== Protein content of human AC16 cardiomyocyte-derived cells expressing a control β-galactosidase transgene (1 to 274 of 6587) ==

AC16 is a proliferating human cell line made by fusing adult ventricular cardiomyocytes with SV40-transformed fibroblasts, and it is used as a model of human heart muscle cells. These cells carry a stably transduced, FLAG-tagged bacterial β-galactosidase gene, which serves as a neutral control for cells overexpressing the lipid droplet protein perilipin 5. Whole-cell lysates were digested and measured by label-free data-independent mass spectrometry.

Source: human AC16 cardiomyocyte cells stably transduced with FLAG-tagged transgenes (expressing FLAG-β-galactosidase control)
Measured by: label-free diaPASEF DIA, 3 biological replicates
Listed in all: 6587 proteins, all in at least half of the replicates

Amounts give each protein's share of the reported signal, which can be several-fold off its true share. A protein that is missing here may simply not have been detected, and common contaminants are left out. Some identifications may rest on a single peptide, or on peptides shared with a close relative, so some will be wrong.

YWHAE (14-3-3 protein epsilon): 0.67%; TUBA1B (Tubulin alpha-1B chain): 0.66%; TUBB (Tubulin beta chain): 0.63%; ACTG1 (Actin, cytoplasmic 2): 0.58%; EEF1A1 (Elongation factor 1-alpha 1): 0.56%; HSP90AA1 (Heat shock protein HSP 90-alpha): 0.49%; PFN1 (Profilin-1): 0.47%; HSP90AB1 (Heat shock protein HSP 90-beta): 0.45%.
H1-2 (Histone H1.2): 0.42%; HSP90B1 (Endoplasmin): 0.41%; TPM4 (Tropomyosin alpha-4 chain): 0.41%; HSPA1A (Heat shock 70 kDa protein 1A): 0.41%; PKM (Pyruvate kinase PKM): 0.41%; ENO1 (Alpha-enolase): 0.39%; HSPA8 (Heat shock cognate 71 kDa protein): 0.37%; VIM (Vimentin): 0.37%.
LDHA (L-lactate dehydrogenase A chain): 0.36%; ANXA2 (Annexin A2): 0.34%; LGALS1 (Galectin-1): 0.34%; ALDOA (Fructose-bisphosphate aldolase A): 0.34%; ACTN4 (Alpha-actinin-4): 0.33%; HNRNPA1 (Heterogeneous nuclear ribonucleoprotein A1): 0.32%; PPIA (Peptidyl-prolyl cis-trans isomerase A): 0.32%; RPS27A (Ubiquitin-ribosomal protein eS31 fusion protein): 0.32%.
TUBB4B (Tubulin beta-4B chain): 0.31%; EZR (Ezrin): 0.3%; EIF4A1 (Eukaryotic initiation factor 4A-I): 0.3%; HSPB1 (Heat shock protein beta-1): 0.3%; PGK1 (Phosphoglycerate kinase 1): 0.3%; EEF2 (Elongation factor 2): 0.3%; CFL1 (Cofilin-1): 0.29%; FLNA (Filamin-A): 0.29%.
SLC25A5 (ADP/ATP translocase 2): 0.29%; RPS18 (Small ribosomal subunit protein uS13): 0.28%; TPI1 (Triosephosphate isomerase): 0.27%; H1-5 (Histone H1.5): 0.26%; PRDX6 (Peroxiredoxin-6): 0.26%; HSPA5 (Endoplasmic reticulum chaperone BiP): 0.26%; LDHB (L-lactate dehydrogenase B chain): 0.25%; MYH9 (Myosin-9): 0.25%.
RPL23A (Large ribosomal subunit protein uL23): 0.25%; ANXA5 (Annexin A5): 0.25%; PDIA3 (Protein disulfide-isomerase A3): 0.25%; ATP5F1B (ATP synthase F(1) complex subunit beta, mitochondrial): 0.24%; GAPDH (Glyceraldehyde-3-phosphate dehydrogenase): 0.24%; YWHAZ (14-3-3 protein zeta/delta): 0.24%; TAGLN2 (Transgelin-2): 0.24%; RPS3 (Small ribosomal subunit protein uS3): 0.23%.
SLC25A3 (Solute carrier family 25 member 3): 0.23%; RPS7 (Small ribosomal subunit protein eS7): 0.22%; RAN (GTP-binding nuclear protein Ran): 0.22%; PGAM1 (Phosphoglycerate mutase 1): 0.22%; EEF1G (Elongation factor 1-gamma): 0.22%; RPS28 (Small ribosomal subunit protein eS28): 0.22%; VCP (Transitional endoplasmic reticulum ATPase): 0.22%; PRDX1 (Peroxiredoxin-1): 0.22%.
AHNAK (Neuroblast differentiation-associated protein AHNAK): 0.21%; HNRNPK (Heterogeneous nuclear ribonucleoprotein K): 0.21%; RAB1A (Ras-related protein Rab-1A): 0.21%; NCL (Nucleolin): 0.21%; TXN (Thioredoxin): 0.2%; RPL22 (Large ribosomal subunit protein eL22): 0.2%; PPIB (Peptidyl-prolyl cis-trans isomerase B): 0.2%; RPS9 (Small ribosomal subunit protein uS4): 0.2%.
DDX5 (Probable ATP-dependent RNA helicase DDX5): 0.2%; ARF1 (ADP-ribosylation factor 1): 0.2%; H4C1 (Histone H4): 0.2%; RACK1 (Small ribosomal subunit protein RACK1): 0.2%; ATP5F1A (ATP synthase F(1) complex subunit alpha, mitochondrial): 0.2%; HNRNPA2B1 (Heterogeneous nuclear ribonucleoproteins A2/B1): 0.2%; MDH2 (Malate dehydrogenase, mitochondrial): 0.19%; RPLP2 (Large ribosomal subunit protein P2): 0.19%.
RPS16 (Small ribosomal subunit protein uS9): 0.19%; RPL19 (Large ribosomal subunit protein eL19): 0.19%; RPS8 (Small ribosomal subunit protein eS8): 0.19%; RPS14 (Small ribosomal subunit protein uS11): 0.19%; RPL27A (Large ribosomal subunit protein uL15): 0.19%; RPL18 (Large ribosomal subunit protein eL18): 0.19%; RPL13 (Large ribosomal subunit protein eL13): 0.19%; HSPE1 (10 kDa heat shock protein, mitochondrial): 0.18%.
PTMA (Prothymosin alpha): 0.18%; HSPD1 (60 kDa heat shock protein, mitochondrial): 0.18%; CAP1 (Adenylyl cyclase-associated protein 1): 0.18%; NME2 (Nucleoside diphosphate kinase B): 0.18%; RPL4 (Large ribosomal subunit protein uL4): 0.18%; RPL29 (Large ribosomal subunit protein eL29): 0.18%; RPL7 (Large ribosomal subunit protein uL30): 0.18%; RPS4X (Small ribosomal subunit protein eS4, X isoform): 0.17%.
YWHAB (14-3-3 protein beta/alpha): 0.17%; RPL13A (Large ribosomal subunit protein uL13): 0.17%; H2AX (Histone H2AX): 0.17%; RPL6 (Large ribosomal subunit protein eL6): 0.17%; CCT8 (T-complex protein 1 subunit theta): 0.17%; CLTC (Clathrin heavy chain 1): 0.17%; MIF (Macrophage migration inhibitory factor): 0.16%; HSPA9 (Stress-70 protein, mitochondrial): 0.16%.
RPS13 (Small ribosomal subunit protein uS15): 0.16%; RPL3 (Large ribosomal subunit protein uL3): 0.16%; CALR (Calreticulin): 0.16%; SERPINH1 (Serpin H1): 0.16%; P4HB (Protein disulfide-isomerase): 0.16%; RPL32 (Large ribosomal subunit protein eL32): 0.16%; STMN1 (Stathmin): 0.16%; NPM1 (Nucleophosmin): 0.16%.
RPSA (Small ribosomal subunit protein uS2): 0.15%; MDH1 (Malate dehydrogenase, cytoplasmic): 0.15%; XRCC6 (X-ray repair cross-complementing protein 6): 0.15%; LMNB1 (Lamin-B1): 0.15%; ANXA1 (Annexin A1): 0.15%; CYB5R3 (NADH-cytochrome b5 reductase 3): 0.14%; RPL7A (Large ribosomal subunit protein eL8): 0.14%; RPS19 (Small ribosomal subunit protein eS19): 0.14%.
LMNA (Prelamin-A/C): 0.14%; SET (Protein SET): 0.14%; RPLP0 (Large ribosomal subunit protein uL10): 0.14%; TKT (Transketolase): 0.14%; RPL35 (Large ribosomal subunit protein uL29): 0.14%; ANP32B (Acidic leucine-rich nuclear phosphoprotein 32 family member B): 0.14%; RPL8 (Large ribosomal subunit protein uL2): 0.14%; RPS6 (Small ribosomal subunit protein eS6): 0.14%.
XRCC5 (X-ray repair cross-complementing protein 5): 0.14%; HNRNPU (Heterogeneous nuclear ribonucleoprotein U): 0.14%; KPNB1 (Importin subunit beta-1): 0.14%; TMSB4X (Thymosin beta-4): 0.14%; PCBP2 (Poly(rC)-binding protein 2): 0.13%; PRDX3 (Thioredoxin-dependent peroxide reductase, mitochondrial): 0.13%; PDLIM1 (PDZ and LIM domain protein 1): 0.13%; STIP1 (Stress-induced-phosphoprotein 1): 0.13%.
MYL12B (Myosin regulatory light chain 12B): 0.13%; RPS23 (Small ribosomal subunit protein uS12): 0.13%; RPS21 (Small ribosomal subunit protein eS21): 0.13%; PHGDH (D-3-phosphoglycerate dehydrogenase): 0.13%; RPS25 (Small ribosomal subunit protein eS25): 0.13%; CLIC1 (Chloride intracellular channel protein 1): 0.13%; HLA-A (HLA class I histocompatibility antigen, A alpha chain): 0.12%; HNRNPD (Heterogeneous nuclear ribonucleoprotein D0): 0.12%.
TPM1 (Tropomyosin alpha-1 chain): 0.12%; RPS15A (Small ribosomal subunit protein uS8): 0.12%; PEBP1 (Phosphatidylethanolamine-binding protein 1): 0.12%; RPS20 (Small ribosomal subunit protein uS10): 0.12%; RPL17 (Large ribosomal subunit protein uL22): 0.12%; RPL12 (Large ribosomal subunit protein uL11): 0.12%; YBX1 (Y-box-binding protein 1): 0.12%; HNRNPH1 (Heterogeneous nuclear ribonucleoprotein H): 0.12%.
RPL14 (Large ribosomal subunit protein eL14): 0.12%; MSN (Moesin): 0.12%; RPL11 (Large ribosomal subunit protein uL5): 0.12%; LRRC59 (Leucine-rich repeat-containing protein 59): 0.12%; FLNC (Filamin-C): 0.12%; SUB1 (Activated RNA polymerase II transcriptional coactivator p15): 0.12%; CS (Citrate synthase, mitochondrial): 0.12%; PRKCSH (Glucosidase 2 subunit beta): 0.11%.
GDI2 (Rab GDP dissociation inhibitor beta): 0.11%; PHB1 (Prohibitin 1): 0.11%; FAU (Ubiquitin-like FUBI-ribosomal protein eS30 fusion protein): 0.11%; TMPO (Lamina-associated polypeptide 2, isoforms beta/gamma): 0.11%; GANAB (Neutral alpha-glucosidase AB): 0.11%; RPL15 (Large ribosomal subunit protein eL15): 0.11%; RPS2 (Small ribosomal subunit protein uS5): 0.11%; DDX39B (Spliceosome RNA helicase DDX39B): 0.11%.
SUMO2 (Small ubiquitin-related modifier 2): 0.11%; TUFM (Elongation factor Tu, mitochondrial): 0.11%; TUBB6 (Tubulin beta-6 chain): 0.11%; NONO (Non-POU domain-containing octamer-binding protein): 0.11%; PTBP1 (Polypyrimidine tract-binding protein 1): 0.11%; RPL10 (Large ribosomal subunit protein uL16): 0.11%; CAPZB (F-actin-capping protein subunit beta): 0.11%; TRIM28 (Transcription intermediary factor 1-beta): 0.11%.
FUS (RNA-binding protein FUS): 0.11%; C1QBP (Complement component 1 Q subcomponent-binding protein, mitochondrial): 0.11%; WDR1 (WD repeat-containing protein 1): 0.11%; NAP1L1 (Nucleosome assembly protein 1-like 1): 0.11%; YWHAH (14-3-3 protein eta): 0.11%; RPS10 (Small ribosomal subunit protein eS10): 0.1%; GPI (Glucose-6-phosphate isomerase): 0.1%; ARHGDIA (Rho GDP-dissociation inhibitor 1): 0.1%.
RPS11 (Small ribosomal subunit protein uS17): 0.1%; PA2G4 (Proliferation-associated protein 2G4): 0.1%; BASP1 (Brain acid soluble protein 1): 0.1%; CAPZA1 (F-actin-capping protein subunit alpha-1): 0.1%; ERP29 (Endoplasmic reticulum resident protein 29): 0.1%; HMGB1 (High mobility group protein B1): 0.1%; MAP4 (Microtubule-associated protein 4): 0.1%; CALU (Calumenin): 0.1%.
VDAC2 (Non-selective voltage-gated ion channel VDAC2): 0.1%; RPS5 (Small ribosomal subunit protein uS7): 0.1%; HNRNPM (Heterogeneous nuclear ribonucleoprotein M): 0.1%; COX4I1 (Cytochrome c oxidase subunit 4 isoform 1, mitochondrial): 0.1%; YWHAQ (14-3-3 protein theta): 0.1%; PABPC1 (Polyadenylate-binding protein 1): 0.098%; TLN1 (Talin-1): 0.098%; ARF4 (ADP-ribosylation factor 4): 0.098%.
RPS12 (Small ribosomal subunit protein eS12): 0.097%; TPM3 (Tropomyosin alpha-3 chain): 0.097%; ATP5MF (ATP synthase F(0) complex subunit f, mitochondrial): 0.097%; CCT6A (T-complex protein 1 subunit zeta): 0.096%; RANBP1 (Ran-specific GTPase-activating protein): 0.096%; SAR1A (Small COPII coat GTPase SAR1A): 0.095%; RPL36 (Large ribosomal subunit protein eL36): 0.095%; PRDX5 (Peroxiredoxin-5, mitochondrial): 0.095%.
RPL31 (Large ribosomal subunit protein eL31): 0.095%; PDIA6 (Protein disulfide-isomerase A6): 0.095%; KHDRBS1 (KH domain-containing, RNA-binding, signal transduction-associated protein 1): 0.094%; HMGB2 (High mobility group protein B2): 0.094%; ACLY (ATP-citrate synthase): 0.094%; RPL10A (Large ribosomal subunit protein uL1): 0.093%; EEF1D (Elongation factor 1-delta): 0.093%; RPS24 (Small ribosomal subunit protein eS24): 0.093%.
SNRPD3 (Small nuclear ribonucleoprotein Sm D3): 0.093%; RPL27 (Large ribosomal subunit protein eL27): 0.092%; S100A10 (Protein S100-A10): 0.092%; RAB7A (Ras-related protein Rab-7a): 0.092%; CCT2 (T-complex protein 1 subunit beta): 0.091%; KHSRP (Far upstream element-binding protein 2): 0.091%; CNN3 (Calponin-3): 0.09%; YWHAG (14-3-3 protein gamma): 0.09%.
RPL9 (Large ribosomal subunit protein uL6): 0.089%; PHB2 (Prohibitin-2): 0.089%; RPL23 (Large ribosomal subunit protein uL14): 0.089%; NUP93 (Nuclear pore complex protein Nup93): 0.089%; ACTN1 (Alpha-actinin-1): 0.088%; GOT2 (Aspartate aminotransferase, mitochondrial): 0.088%; MYL6 (Myosin light polypeptide 6): 0.088%; RPL26 (Large ribosomal subunit protein uL24): 0.087%.
RPN1 (Dolichyl-diphosphooligosaccharide--protein glycosyltransferase subunit 1): 0.087%; RAB11B (Ras-related protein Rab-11B): 0.087%; CCT3 (T-complex protein 1 subunit gamma): 0.087%; GSTP1 (Glutathione S-transferase P): 0.086%; MCM3 (DNA replication licensing factor MCM3): 0.086%; UBA1 (Ubiquitin-like modifier-activating enzyme 1): 0.086%; RPL5 (Large ribosomal subunit protein uL18): 0.085%; LAMP2 (Lysosome-associated membrane glycoprotein 2): 0.085%.
ITGB1 (Integrin beta-1): 0.085%; TCP1 (T-complex protein 1 subunit alpha): 0.084%; AHCY (Adenosylhomocysteinase): 0.084%; PRKDC (DNA-dependent protein kinase catalytic subunit): 0.084%; NME1 (Nucleoside diphosphate kinase A): 0.083%; SOD1 (Superoxide dismutase [Cu-Zn]): 0.083%; PARK7 (Parkinson disease protein 7): 0.083%; PCNA (Proliferating cell nuclear antigen): 0.082%.
DDOST (Dolichyl-diphosphooligosaccharide--protein glycosyltransferase 48 kDa subunit): 0.082%; PCBP1 (Poly(rC)-binding protein 1): 0.082%; HNRNPA3 (Heterogeneous nuclear ribonucleoprotein A3): 0.081%; CKAP4 (Cytoskeleton-associated protein 4): 0.08%; LASP1 (LIM and SH3 domain protein 1): 0.08%; VDAC3 (Non-selective voltage-gated ion channel VDAC3): 0.08%; RPS27 (Small ribosomal subunit protein eS27): 0.08%; H1-4 (Histone H1.4): 0.079%.
CCT7 (T-complex protein 1 subunit eta): 0.079%; SYNCRIP (Heterogeneous nuclear ribonucleoprotein Q): 0.078%; CDC37 (Hsp90 co-chaperone Cdc37): 0.078%; ATP5PO (ATP synthase peripheral stalk subunit OSCP, mitochondrial): 0.078%; PLS3 (Plastin-3): 0.077%; RAB5C (Ras-related protein Rab-5C): 0.077%; SFPQ (Splicing factor, proline- and glutamine-rich): 0.077%; FASN (Fatty acid synthase): 0.077%.
CALM1 (Calmodulin-1): 0.077%; H2BC4 (Histone H2B type 1-C/E/F/G/I): 0.076%; EIF3C (Eukaryotic translation initiation factor 3 subunit C): 0.076%; CANX (Calnexin): 0.076%; VDAC1 (Non-selective voltage-gated ion channel VDAC1): 0.075%; NQO1 (NAD(P)H dehydrogenase [quinone] 1): 0.075%; SLC3A2 (Amino acid transporter heavy chain SLC3A2): 0.074%; SRSF1 (Serine/arginine-rich splicing factor 1): 0.074%.
GLO1 (Lactoylglutathione lyase): 0.074%; IQGAP1 (Ras GTPase-activating-like protein IQGAP1): 0.074%; VAPA (Vesicle-associated membrane protein-associated protein A): 0.074%; FKBP4 (Peptidyl-prolyl cis-trans isomerase FKBP4): 0.074%; CALD1 (Caldesmon): 0.073%; NUDC (Nuclear migration protein nudC): 0.073%; HDAC2 (Histone deacetylase 2): 0.073%; H1-10 (Histone H1.10): 0.073%.
EWSR1 (RNA-binding protein EWS): 0.072%; GSTO1 (Glutathione S-transferase omega-1): 0.072%.

The most abundant proteins are what a proliferating cultured line typically contains: tubulins, cytoplasmic actin, 14-3-3 proteins, chaperones, glycolytic enzymes and vimentin. Non-muscle tropomyosin-4 and alpha-actinin-4 rank high, while sarcomeric proteins such as cardiac myosins do not. This fits AC16 being a dedifferentiated line rather than mature cardiomyocytes. The three replicates appear to be repeat injections of a single lysate rather than independent cultures.